PA14_19700, Putative class II aldolase/adducin domain protein in Pseudomonas aeruginosa

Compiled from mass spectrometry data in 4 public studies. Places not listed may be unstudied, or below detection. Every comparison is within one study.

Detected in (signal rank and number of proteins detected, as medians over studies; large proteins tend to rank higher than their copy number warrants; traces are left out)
- pellicle biofilm  no. 750 of 1800 (1 study)
- cultured cells  no. 1600 of 3600 (2 studies, 1300 to 2000)

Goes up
- 24 h carbon starvation (after nitrogen starvation) vs 48 h nitrogen starvation, in Pseudomonas aeruginosa UCBPP-PA14 cells in MOPS minimal medium: 3.4x (n=4)
- 6 h vs 1 h of growth, in Pseudomonas aeruginosa PA14 liquid cultures: 2.6x (n=4)
- 10 h vs 1 h of growth, in Pseudomonas aeruginosa PA14 liquid cultures: 2.1x (n=4)

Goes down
- nutrient-replete growth vs 48 h nitrogen starvation, in Pseudomonas aeruginosa UCBPP-PA14 cells in MOPS minimal medium: 2.4x (n=4)